Cricetulus griseus C1s – Calcium-dependent serine proteinase [G3GUR0]

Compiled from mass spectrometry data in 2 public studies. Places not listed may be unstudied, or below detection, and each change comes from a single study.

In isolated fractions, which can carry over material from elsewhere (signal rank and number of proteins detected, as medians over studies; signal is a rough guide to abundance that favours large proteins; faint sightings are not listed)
- CHO cells, culture medium	#55 of 1400 (1 study)
- CHO-K1 cells, extracellular vesicles	#72 of 280 (1 study)

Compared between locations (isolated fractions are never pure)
- small extracellular vesicles vs microvesicles, logarithmic phase [Cricetulus griseus CHO-K1 cells]: quantified only in EV log phase (n=2)
- small extracellular vesicles vs microvesicles, late death phase [Cricetulus griseus CHO-K1 cells]: quantified only in EV late death (n=2)